Title: Macaca fascicularis ACSS3, propionate--CoA ligase [A0A2K5U1S4]

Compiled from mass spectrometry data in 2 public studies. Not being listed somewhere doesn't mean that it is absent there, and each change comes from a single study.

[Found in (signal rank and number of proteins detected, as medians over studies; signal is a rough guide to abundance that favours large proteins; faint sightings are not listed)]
- liver — no. 760 of 4300 (1 study)
- spinal cord — no. 2200 of 5200 (1 study)
- cerebral cortex — no. 2900 of 5300 (1 study)